TG 16:1_28:1

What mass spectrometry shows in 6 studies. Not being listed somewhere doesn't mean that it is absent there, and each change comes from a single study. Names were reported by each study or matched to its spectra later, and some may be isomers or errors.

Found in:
* blood plasma (Homo sapiens) [2 studies]
* blood serum (Homo sapiens) [1 study]
* MCF-7 cells (Homo sapiens) [1 study]
* T-47D cells (Homo sapiens) [1 study]
* A549 cells (Homo sapiens) [1 study]
* liver (Mus musculus) [1 study]

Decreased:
* human MCF-7 breast cancer cells | palbociclib (200 nM, 7 days) vs DMSO | 2.2-fold (n=4)
* human MCF-7 breast cancer cells | giredestrant plus palbociclib (7 days) vs DMSO | 1.6-fold (n=4)
* human T-47D breast cancer cells | giredestrant plus palbociclib (7 days) vs DMSO | 1.8-fold (n=4)